== Macaca mulatta SERPIND1, Heparin cofactor 2 ==

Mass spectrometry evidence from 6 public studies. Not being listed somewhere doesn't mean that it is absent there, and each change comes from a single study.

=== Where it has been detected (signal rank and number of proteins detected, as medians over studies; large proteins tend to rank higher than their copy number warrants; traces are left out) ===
- cerebrospinal fluid: rank 47 of 750 (1 study)
- femoral vein: rank 560 of 3300 (1 study)
- aortic arch: rank 890 of 4800 (1 study)
- ovary: rank 890 of 4400 (1 study)
- femoral artery: rank 890 of 3500 (1 study)
- carotid artery: rank 1100 of 4500 (1 study)
- seminal plasma: rank 850 of 1600 (1 study)
- lung: rank 1600 of 6200 (1 study)
- kidney: rank 1700 of 5900 (1 study)
- skin of back: rank 1600 of 5300 (1 study)
- adrenal gland: rank 2100 of 7100 (1 study)
- facial skin: rank 1600 of 3400 (1 study)
- thyroid gland: rank 2000 of 5000 (1 study)
- heart: rank 1700 of 3300 (1 study)
- cecum: rank 2400 of 6500 (1 study)
- uterus: rank 2100 of 4800 (1 study)
- fallopian tube: rank 2500 of 6400 (1 study)
- ileocecum: rank 2300 of 5300 (1 study)
- stomach: rank 2600 of 6600 (1 study)
- pituitary gland: rank 2900 of 7200 (1 study)
- duodenum: rank 3200 of 5900 (1 study)
- spleen: rank 3400 of 6400 (1 study)
- liver: rank 3100 of 4900 (1 study)
- thymus: rank 3900 of 6800 (1 study)

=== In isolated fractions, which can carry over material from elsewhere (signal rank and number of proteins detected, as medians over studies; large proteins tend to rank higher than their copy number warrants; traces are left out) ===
- amniotic fluid, depleted of abundant proteins: rank 96 of 1300 (1 study)
- blood plasma, depleted of abundant proteins: rank 57 of 300 (1 study)

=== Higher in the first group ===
- aqueous humor of rhesus macaques with porcine corneal xenografts | rejection ongoing vs surviving non-rejected graft | 5.8-fold (n=5)
- aqueous humor of rhesus macaques with porcine corneal xenografts | graft rejection vs surviving non-rejected graft | 4.3-fold (n=5)